== Interaction partners of Myc-tagged PKC alpha D463H mutant pulled down from human U87MG glioblastoma cells ==

Human U87MG glioblastoma cells were transiently transfected with Myc-tagged protein kinase C alpha (PKCα) carrying the D463H substitution, or with an empty vector, and tagged protein was captured on anti-Myc beads. D463 is the catalytic aspartate of the kinase domain. Its change to histidine, recurrent in chordoid glioma, abolishes kinase activity but leaves ATP binding intact. Despite lacking kinase activity, the mutant behaves as a dominant gain-of-function oncogenic allele, contrary to the usual view of PKCα as acting through its catalytic activity. Proteins enriched over the empty-vector pull-down are candidate partners of the mutant kinase.

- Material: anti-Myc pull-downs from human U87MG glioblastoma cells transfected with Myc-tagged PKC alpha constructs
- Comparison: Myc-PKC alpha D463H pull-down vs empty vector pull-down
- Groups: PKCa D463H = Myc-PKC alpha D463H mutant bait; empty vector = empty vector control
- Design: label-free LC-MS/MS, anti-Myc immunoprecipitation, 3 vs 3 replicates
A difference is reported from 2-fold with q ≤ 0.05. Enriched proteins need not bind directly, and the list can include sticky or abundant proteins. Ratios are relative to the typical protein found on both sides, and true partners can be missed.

Of 719 proteins compared, 41 were enriched.

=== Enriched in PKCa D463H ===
Gene	Protein	Factor	Replicates agreeing
PRKCA	Protein kinase C alpha type	15000x	3/3
CDC37	Hsp90 co-chaperone Cdc37	170x	3/3
HSP90AA1	Heat shock protein HSP 90-alpha	70x	3/3
HSP90AB1	Heat shock protein HSP 90-beta	22x	3/3
MYO1B	Unconventional myosin-Ib	4.6x	3/3
AIP	AH receptor-interacting protein	4x	3/3
UBA52	Ubiquitin-ribosomal protein eL40 fusion protein	4x	3/3
PSMB2	Proteasome subunit beta type-2	3.6x	3/3
RPL6	Large ribosomal subunit protein eL6	3.5x	3/3
CCT7	T-complex protein 1 subunit eta	3.3x	3/3
CAND1	Cullin-associated NEDD8-dissociated protein 1	3.2x	3/3
SLC25A11	Mitochondrial 2-oxoglutarate/malate carrier protein	3.1x	3/3
ELOC	Elongin-C	2.9x	3/3
PSMD1	26S proteasome non-ATPase regulatory subunit 1	2.9x	3/3
RPL18	Large ribosomal subunit protein eL18	2.8x	3/3
DPM1	Dolichol-phosphate mannosyltransferase subunit 1	2.5x	3/3
PSMA2	Proteasome subunit alpha type-2	2.5x	3/3
PSMD14	26S proteasome non-ATPase regulatory subunit 14	2.5x	3/3
SERPINH1	Serpin H1	2.4x	3/3
HSPA1B/HSPA1A	Heat shock 70 kDa protein 1B	2.4x	3/3
PSMD6	26S proteasome non-ATPase regulatory subunit 6	2.3x	3/3
PSMA6	Proteasome subunit alpha type-6	2.3x	3/3
HSPBP1	Hsp70-binding protein 1	2.2x	3/3
RPL27A	Large ribosomal subunit protein uL15	2.2x	3/3
TFPI	Tissue factor pathway inhibitor	2.2x	3/3
RPL12	Large ribosomal subunit protein uL11	2.2x	3/3
RPL4	Large ribosomal subunit protein uL4	2.2x	3/3
PSMD2	26S proteasome non-ATPase regulatory subunit 2	2.1x	3/3
HNRNPA0	Heterogeneous nuclear ribonucleoprotein A0	2x	3/3
PSMC3	26S proteasome regulatory subunit 6A	2x	3/3
DDB1	DNA damage-binding protein 1	2x	3/3
ATAD3A	ATPase family AAA domain-containing protein 3A	2x	3/3
TPI1	Triosephosphate isomerase	2x	3/3
BAG2	BAG family molecular chaperone regulator 2	2x	3/3

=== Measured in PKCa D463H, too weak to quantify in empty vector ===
Gene	Protein name	Replicates detected
HSP90AB2P	Putative heat shock protein HSP 90-beta 2	3/3
HSPA1L	Heat shock 70 kDa protein 1-like	3/3
ANKRD18A/ANKRD18B	Ankyrin repeat domain-containing protein 18A	3/3
KLHDC10	Kelch domain-containing protein 10	3/3
HSP90AB4P	Putative heat shock protein HSP 90-beta 4	3/3
RAB39A	Ras-related protein Rab-39A	3/3
LRPAP1	Alpha-2-macroglobulin receptor-associated protein	3/3

Besides the bait, the HSP90–CDC37 kinase chaperone complex dominates the enriched proteins. HSP70 family members (HSPA1A/HSPA1B, HSPA1L) and the HSP70 co-factor HSPBP1 are also enriched, as are many proteasome subunits and several ribosomal proteins. The bait was overexpressed by transient transfection, so some partners may reflect quality control of excess protein.